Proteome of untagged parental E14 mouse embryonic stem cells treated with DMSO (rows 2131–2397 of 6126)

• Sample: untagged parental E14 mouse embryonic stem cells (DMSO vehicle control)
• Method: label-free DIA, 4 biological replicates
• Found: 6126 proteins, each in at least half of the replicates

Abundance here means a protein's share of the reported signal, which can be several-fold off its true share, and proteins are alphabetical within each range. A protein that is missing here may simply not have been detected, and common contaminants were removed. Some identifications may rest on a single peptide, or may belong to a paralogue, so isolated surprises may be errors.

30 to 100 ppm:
• Acad8 (Isobutyryl-CoA dehydrogenase, mitochondrial) [Q9D7B6]
• Acbd6 (Acyl-CoA-binding domain-containing protein 6) [Q9D061]
• Acd (Adrenocortical dysplasia protein) [Q5EE38]
• Acot13 (Acyl-coenzyme A thioesterase 13) [Q9CQR4]
• Ada (Adenosine deaminase) [P03958]
• Add3 (Gamma-adducin) [Q9QYB5]
• Afg3l1 (Mitochondrial inner membrane m-AAA protease component AFG3L1) [Q920A7]
• Agk (Acylglycerol kinase, mitochondrial) [Q9ESW4]
• Aldh1l1 (Cytosolic 10-formyltetrahydrofolate dehydrogenase) [Q8R0Y6]
• Anln (Anillin) [Q8K298]
• Anxa4 (Annexin A4) [P97429]
• Ap3s1 (AP-3 complex subunit sigma-1) [Q9DCR2]
• Arf5 (ADP-ribosylation factor 5) [P84084]
• Arg2 (Arginase-2, mitochondrial) [O08691]
• Arid2 (AT-rich interactive domain-containing protein 2) [E9Q7E2]
• Arl6ip1 (ADP-ribosylation factor-like protein 6-interacting protein 1) [Q9JKW0]
• Armc6 (Armadillo repeat-containing protein 6) [Q8BNU0]
• Asph (Aspartyl/asparaginyl beta-hydroxylase) [Q8BSY0]
• Atl2 (Atlastin-2) [Q6PA06]
• Atn1 (Atrophin-1) [O35126]
• Auh (Methylglutaconyl-CoA hydratase, mitochondrial) [Q9JLZ3]
• Aurkb (Aurora kinase B) [O70126]
• Basp1 (Brain acid soluble protein 1) [Q91XV3]
• Bod1l/Bod1 (Biorientation of chromosomes in cell division protein 1-like 1) [E9Q6J5]
• Brd8 (Bromodomain-containing protein 8) [Q8R3B7]
• Bud31 (Protein BUD31 homolog) [Q6PGH1]
• Carnmt1 (Carnosine N-methyltransferase) [Q80UY1]
• Cc2d1b (Coiled-coil and C2 domain-containing protein 1B) [Q8BRN9]
• Ccar2 (Cell cycle and apoptosis regulator protein 2) [Q8VDP4]
• Ccdc186 (Coiled-coil domain-containing protein 186) [Q8C9S4]
• Ccdc6 (Coiled-coil domain-containing protein 6) [D3YZP9]
• Ccnb1 (G2/mitotic-specific cyclin-B1) [P24860]
• Cdk9 (Cyclin-dependent kinase 9) [Q99J95]
• Cebpz (CCAAT/enhancer-binding protein zeta) [P53569]
• Cebpzos (Protein CEBPZOS) [Q8BTE5]
• Cetn3 (Centrin-3) [O35648]
• Chchd4 (Mitochondrial intermembrane space import and assembly protein 40) [Q8VEA4]
• Chmp1b1/Chmp1b2 (Charged multivesicular body protein 1B1) [Q99LU0]
• Chmp2b (Charged multivesicular body protein 2b) [Q8BJF9]
• Cip2a (Protein CIP2A) [Q8BWY9]
• Clptm1 (Putative lipid scramblase CLPTM1) [Q8VBZ3]
• Cmas (N-acylneuraminate cytidylyltransferase) [Q99KK2]
• Cnpy3 (Protein canopy homolog 3) [Q9DAU1]
• Copg1 (Coatomer subunit gamma-1) [Q9QZE5]
• Cops5 (COP9 signalosome complex subunit 5) [O35864]
• Cops6 (COP9 signalosome complex subunit 6) [O88545]
• Coq7 (NADPH-dependent 3-demethoxyubiquinone 3-hydroxylase, mitochondrial) [P97478]
• Csnk1d (Casein kinase I isoform delta) [Q9DC28]
• Csnk2a2 (Casein kinase II subunit alpha') [O54833]
• Dcps (m7GpppX diphosphatase) [Q9DAR7]
• Dctn3 (Dynactin subunit 3) [Q9Z0Y1]
• Ddx20 (Probable ATP-dependent RNA helicase DDX20) [Q9JJY4]
• Decr2 (Peroxisomal 2,4-dienoyl-CoA reductase [(3E)-enoyl-CoA-producing]) [Q9WV68]
• Denr (Density-regulated protein) [Q9CQJ6]
• Deptor (DEP domain-containing mTOR-interacting protein) [Q570Y9]
• Derl1 (Derlin-1) [Q99J56]
• Dhx29 (ATP-dependent RNA helicase DHX29) [Q6PGC1]
• Dnajb12 (DnaJ homolog subfamily B member 12) [Q9QYI4]
• Dnajc24 (DnaJ homolog subfamily C member 24) [Q91ZF0]
• Dohh (Deoxyhypusine hydroxylase) [Q99LN9]
• Dppa2 (Developmental pluripotency-associated protein 2) [Q9CWH0]
• Dpysl4/Crmp1 (Dihydropyrimidinase-related protein 4) [O35098]
• Dr1 (Protein Dr1) [Q91WV0]
• Drg1 (Developmentally-regulated GTP-binding protein 1) [P32233]
• E2f4 (Transcription factor E2F4) [Q8R0K9]
• Ecpas (Proteasome adapter and scaffold protein ECM29) [Q6PDI5]
• Eif4enif1 (Eukaryotic translation initiation factor 4E transporter) [Q9EST3]
• Elp2 (Elongator complex protein 2) [Q91WG4]
• Elp4 (Elongator complex protein 4) [Q9ER73]
• Emc7 (Endoplasmic reticulum membrane protein complex subunit 7) [Q9EP72]
• Emsy (BRCA2-interacting transcriptional repressor EMSY) [Q8BMB0]
• Epb41l5 (Band 4.1-like protein 5) [Q8BGS1]
• Epha3/Ephb3/Ephb4/… (Ephrin type-A receptor 3) [P29319]
• Ercc6l (DNA excision repair protein ERCC-6-like) [Q8BHK9]
• Esd (S-formylglutathione hydrolase) [Q9R0P3]
• Exosc10 (Exosome complex component 10) [P56960]
• Exosc2 (Exosome complex component RRP4) [Q8VBV3]
• Exosc4 (Exosome complex component RRP41) [Q921I9]
• Exosc9 (Exosome complex component RRP45) [Q9JHI7]
• Fam133b (Protein FAM133B) [Q9CVI2]
• Fam162a (Protein FAM162A) [Q9D6U8]
• Fam169a (Soluble lamin-associated protein of 75 kDa) [Q5XG69]
• Fblim1 (Filamin-binding LIM protein 1) [Q71FD7]
• Fkbp15 (FK506-binding protein 15) [Q6P9Q6]
• Fxr2 (RNA-binding protein FXR2) [Q9WVR4]
• G6pdx (Glucose-6-phosphate 1-dehydrogenase X) [Q00612]
• Galt (Galactose-1-phosphate uridylyltransferase) [Q03249]
• Gins1 (DNA replication complex GINS protein PSF1) [Q9CZ15]
• Glrx5 (Glutaredoxin-related protein 5, mitochondrial) [Q80Y14]
• Gnb4/Gnb1/Gnb2/… (Guanine nucleotide-binding protein subunit beta-4) [P29387]
• Gnpnat1 (Glucosamine 6-phosphate N-acetyltransferase) [Q9JK38]
• Grwd1 (Glutamate-rich WD repeat-containing protein 1) [Q810D6]
• Gsk3b (Glycogen synthase kinase-3 beta) [Q9WV60]
• Gtf2e2 (General transcription factor IIE subunit 2) [Q9D902]
• Hagh (Hydroxyacylglutathione hydrolase, mitochondrial) [Q99KB8]
• Helb (DNA helicase B) [Q6NVF4]
• Hexim1 (Protein HEXIM1) [Q8R409]
• Hibch (3-hydroxyisobutyryl-CoA hydrolase, mitochondrial) [Q8QZS1]
• Hint2 (Adenosine 5'-monophosphoramidase HINT2) [Q9D0S9]
• Hmox1 (Heme oxygenase 1) [P14901]
• Hook2 (Protein Hook homolog 2) [Q7TMK6]
• Hs1bp3 (HCLS1-binding protein 3) [Q3TC93]
• Ilf2 (Interleukin enhancer-binding factor 2) [Q9CXY6]
• Ilkap (Integrin-linked kinase-associated serine/threonine phosphatase 2C) [Q8R0F6]
• Ints7 (Integrator complex subunit 7) [Q7TQK1]
• Isoc1 (Isochorismatase domain-containing protein 1) [Q91V64]
• Itpka (Inositol-trisphosphate 3-kinase A) [Q8R071]
• Kalrn (Kalirin) [A2CG49]
• Kank2 (KN motif and ankyrin repeat domain-containing protein 2) [Q8BX02]
• Kdm5b (Lysine-specific demethylase 5B) [Q80Y84]
• Kif15 (Kinesin-like protein KIF15) [Q6P9L6]
• Klhdc4 (Kelch domain-containing protein 4) [Q921I2]
• Kmt2b (Histone-lysine N-methyltransferase 2B) [O08550]
• Kpna1 (Importin subunit alpha-5) [Q60960]
• Larp4b (La-related protein 4B) [Q6A0A2]
• LRWD1 (Leucine-rich repeat and WD repeat-containing protein 1) [Q8BUI3]
• Lsm14b (Protein LSM14 homolog B) [Q8CGC4]
• Lsm2 (U6 snRNA-associated Sm-like protein LSm2) [O35900]
• Ly75 (Lymphocyte antigen 75) [Q60767]
• Lypla2 (Acyl-protein thioesterase 2) [Q9WTL7]
• Mak16 (Protein MAK16 homolog) [Q8BGS0]
• Mcam (Cell surface glycoprotein MUC18) [Q8R2Y2]
• Mcrip1 (Mapk-regulated corepressor-interacting protein 1) [Q3UGS4]
• Mecr (Enoyl-[acyl-carrier-protein] reductase, mitochondrial) [Q9DCS3]
• Med14 (Mediator of RNA polymerase II transcription subunit 14) [A2ABV5]
• Mgmt (Methylated-DNA--protein-cysteine methyltransferase) [P26187]
• Mitf/Tfe3/Tfeb (Microphthalmia-associated transcription factor) [Q08874]
• Mlf2 (Myeloid leukemia factor 2) [Q99KX1]
• Mocs3 (Adenylyltransferase and sulfurtransferase MOCS3) [A2BDX3]
• Mrpl2 (Large ribosomal subunit protein uL2m) [Q9D773]
• Mrpl23 (Large ribosomal subunit protein uL23m) [O35972]
• Mrpl4 (Large ribosomal subunit protein uL4m) [Q9DCU6]
• Mrpl45 (Large ribosomal subunit protein mL45) [Q9D0Q7]
• Mrpl46 (Large ribosomal subunit protein mL46) [Q9EQI8]
• Mrpl55 (Large ribosomal subunit protein mL55) [Q9CZ83]
• Mrps15 (Small ribosomal subunit protein uS15m) [Q9DC71]
• Mrps6 (Small ribosomal subunit protein bS6m) [P58064]
• Mtch2 (Mitochondrial carrier homolog 2) [Q791V5]
• Mug1/Mug2 (Murinoglobulin-1) [P28665]
• Myh11/Myh10/Myh14/… (Myosin-11) [O08638]
• Ncbp1 (Nuclear cap-binding protein subunit 1) [Q3UYV9]
• Ncor1 (Nuclear receptor corepressor 1) [Q60974]
• Ncstn (Nicastrin) [P57716]
• Ndc80 (Kinetochore protein NDC80 homolog) [Q9D0F1]
• Ndufc2 (NADH dehydrogenase [ubiquinone] 1 subunit C2) [Q9CQ54]
• Ndufs4 (NADH dehydrogenase [ubiquinone] iron-sulfur protein 4, mitochondrial) [Q9CXZ1]
• Nectin2 (Nectin-2) [P32507]
• Nes (Nestin) [Q6P5H2]
• Nipbl (Nipped-B-like protein) [Q6KCD5]
• Nisch (Nischarin) [Q80TM9]
• Nol6 (Nucleolar protein 6) [Q8R5K4]
• Nol7 (U3 small nucleolar RNA-associated protein NOL7) [Q9D7Z3]
• Npc2 (NPC intracellular cholesterol transporter 2) [Q9Z0J0]
• Nsun5 (28S rRNA (cytosine-C(5))-methyltransferase) [Q8K4F6]
• Nudt9 (ADP-ribose pyrophosphatase, mitochondrial) [Q8BVU5]
• Ovca2 (Esterase OVCA2) [Q9D7E3]
• Pald1 (Paladin) [P70261]
• Parg (Poly(ADP-ribose) glycohydrolase) [O88622]
• Parn (Poly(A)-specific ribonuclease PARN) [Q8VDG3]
• Pawr (PRKC apoptosis WT1 regulator protein) [Q925B0]
• Pbrm1 (Protein polybromo-1) [Q8BSQ9]
• Pcyt1a/Pcyt1b (Choline-phosphate cytidylyltransferase A) [P49586]
• Pdxp (Chronophin) [P60487]
• Pgm1 (Phosphoglucomutase-1) [Q9D0F9]
• Phax (Phosphorylated adapter RNA export protein) [Q9JJT9]
• Phc1 (Polyhomeotic-like protein 1) [Q64028]
• Phf11 (PHD finger protein 11) [A6H5X4]
• Phpt1 (14 kDa phosphohistidine phosphatase) [Q9DAK9]
• Pip4p2 (Type 2 phosphatidylinositol 4,5-bisphosphate 4-phosphatase) [Q9CZX7]
• Pitpna/Pitpnb (Phosphatidylinositol transfer protein alpha isoform) [P53810]
• Plk1 (Serine/threonine-protein kinase PLK1) [Q07832]
• Pmpca (Mitochondrial-processing peptidase subunit alpha) [Q9DC61]
• Pno1 (RNA-binding protein PNO1) [Q9CPS7]
• Pola2 (DNA polymerase alpha subunit B) [P33611]
• Polr1d (DNA-directed RNA polymerases I and III subunit RPAC2) [P97304]
• Pphln1 (Periphilin-1) [Q8K2H1]
• Ppm1a (Protein phosphatase 1A) [P49443]
• Ppp1r8 (Nuclear inhibitor of protein phosphatase 1) [Q8R3G1]
• Ppp2r1b (Serine/threonine-protein phosphatase 2A 65 kDa regulatory subunit A beta isoform) [Q7TNP2]
• Ppp5c (Serine/threonine-protein phosphatase 5) [Q60676]
• Praf2 (PRA1 family protein 2) [Q9JIG8]
• Prpsap1 (Phosphoribosyl pyrophosphate synthase-associated protein 1) [Q9D0M1]
• Prune1 (Exopolyphosphatase PRUNE1) [Q8BIW1]
• Psmd12 (26S proteasome non-ATPase regulatory subunit 12) [Q9D8W5]
• Ptpn11 (Tyrosine-protein phosphatase non-receptor type 11) [P35235]
• Ptprf (Receptor-type tyrosine-protein phosphatase F) [A2A8L5]
• Pus1 (Pseudouridylate synthase 1 homolog) [Q9WU56]
• Q8VCE4 (Uncharacterized protein C9orf40 homolog)
• Q9CWU4 (UPF0690 protein C1orf52 homolog)
• Qrich1 (Transcriptional regulator QRICH1) [Q3UA37]
• Rad50 (DNA repair protein RAD50) [P70388]
• Rad51ap1 (RAD51-associated protein 1) [Q8C551]
• Rhot1 (Mitochondrial Rho GTPase 1) [Q8BG51]
• Riok1 (Serine/threonine-protein kinase RIO1) [Q922Q2]
• Rnaseh2a (Ribonuclease H2 subunit A) [Q9CWY8]
• Rnf181 (E3 ubiquitin-protein ligase RNF181) [Q9CY62]
• Rpap1 (RNA polymerase II-associated protein 1) [Q80TE0]
• Rprd1a (Regulation of nuclear pre-mRNA domain-containing protein 1A) [Q8VDS4]
• Rprd1b (Regulation of nuclear pre-mRNA domain-containing protein 1B) [Q9CSU0]
• Rsl24d1 (Probable ribosome biogenesis protein RLP24) [Q99L28]
• RtcA (RNA 3'-terminal phosphate cyclase) [Q9D7H3]
• Rwdd4 (RWD domain-containing protein 4) [Q9CPR1]
• Sall1 (Sal-like protein 1) [Q9ER74]
• Samhd1 (Deoxynucleoside triphosphate triphosphohydrolase SAMHD1) [Q60710]
• Sap130 (Histone deacetylase complex subunit SAP130) [Q8BIH0]
• Scaf4 (SR-related and CTD-associated factor 4) [Q7TSH6]
• Sdad1 (Protein SDA1 homolog) [Q80UZ2]
• Sephs2 (Selenide, water dikinase 2) [P97364]
• Sfr1 (Swi5-dependent recombination DNA repair protein 1 homolog) [Q8BP27]
• Sfxn1 (Sideroflexin-1) [Q99JR1]
• Sfxn3 (Sideroflexin-3) [Q91V61]
• Sh3bp1 (SH3 domain-binding protein 1) [P55194]
• Shc1 (SHC-transforming protein 1) [P98083]
• Shq1 (Protein SHQ1 homolog) [Q7TMX5]
• Sltm (SAFB-like transcription modulator) [Q8CH25]
• Smarcal1 (SWI/SNF-related matrix-associated actin-dependent regulator of chromatin subfamily A-like protein 1) [Q8BJL0]
• Smg1 (Serine/threonine-protein kinase SMG1) [Q8BKX6]
• Sntb2 (Beta-2-syntrophin) [Q61235]
• Snx1 (Sorting nexin-1) [Q9WV80]
• Spc25 (Kinetochore protein Spc25) [Q3UA16]
• Spen (Msx2-interacting protein) [Q62504]
• Sri (Sorcin) [Q6P069]
• Srp14 (Signal recognition particle 14 kDa protein) [P16254]
• Srp9 (Signal recognition particle 9 kDa protein) [P49962]
• Srpk2 (SRSF protein kinase 2) [O54781]
• Srprb (Signal recognition particle receptor subunit beta) [P47758]
• Stk24 (Serine/threonine-protein kinase 24) [Q99KH8]
• Stx12 (Syntaxin-12) [Q9ER00]
• Szrd1 (SUZ RNA-binding domain-containing) [Q6NXN1]
• Taf9 (Transcription initiation factor TFIID subunit 9) [Q8VI33]
• Thyn1 (Thymocyte nuclear protein 1) [Q91YJ3]
• Tln2 (Talin-2) [Q71LX4]
• Tmem214 (Transmembrane protein 214) [Q8BM55]
• Tmsb4x/Tmsb10 (Thymosin beta-4) [P20065]
• Tomm5 (Mitochondrial import receptor subunit TOM5 homolog) [B1AXP6]
• Trappc3 (Trafficking protein particle complex subunit 3) [O55013]
• Ttc27 (Tetratricopeptide repeat protein 27) [Q8CD92]
• Uba3 (NEDD8-activating enzyme E1 catalytic subunit) [Q8C878]
• Ubac2 (Ubiquitin-associated domain-containing protein 2) [Q8R1K1]
• Uck2 (Uridine-cytidine kinase 2) [Q99PM9]
• Ufc1 (Ubiquitin-fold modifier-conjugating enzyme 1) [Q9CR09]
• Unc119b (Protein unc-119 homolog B) [Q8C4B4]
• Unc45a (Protein unc-45 homolog A) [Q99KD5]
• Ung (Uracil-DNA glycosylase) [P97931]
• Usp24 (Ubiquitin carboxyl-terminal hydrolase 24) [B1AY13]
• Utp15 (U3 small nucleolar RNA-associated protein 15 homolog) [Q8C7V3]
• Utp3 (Something about silencing protein 10) [Q9JI13]
• Utp4 (U3 small nucleolar RNA-associated protein 4 homolog) [Q8R2N2]
• Vamp8 (Vesicle-associated membrane protein 8) [O70404]
• Vma12 (Vacuolar ATPase assembly protein VMA12) [Q5SYH2]
• Vma22 (Vacuolar ATPase assembly protein VMA22) [Q8VE99]
• Vps29 (Vacuolar protein sorting-associated protein 29) [Q9QZ88]
• Vti1b (Vesicle transport through interaction with t-SNAREs homolog 1B) [O88384]
• Washc1 (WASH complex subunit 1) [Q8VDD8]
• Wdr70 (WD repeat-containing protein 70) [Q3TWF6]
• Wdr76 (WD repeat-containing protein 76) [A6PWY4]
• Wiz (Protein Wiz) [O88286]
• Wrnip1 (ATPase WRNIP1) [Q91XU0]
• Xpo4 (Exportin-4) [Q9ESJ0]
• Ylpm1 (YLP motif-containing protein 1) [Q9R0I7]
• Ythdf2 (YTH domain-containing family protein 2) [Q91YT7]
• Zc2hc1a (Zinc finger C2HC domain-containing protein 1A) [Q8BJH1]
• Zc3h13 (Zinc finger CCCH domain-containing protein 13) [E9Q784]
• Zfyve19 (Abscission/NoCut checkpoint regulator) [Q9DAZ9]
• Znf281 (Zinc finger protein 281) [Q99LI5]
• Znf638 (Zinc finger protein 638) [Q61464]
• Zranb2 (Zinc finger Ran-binding domain-containing protein 2) [Q9R020]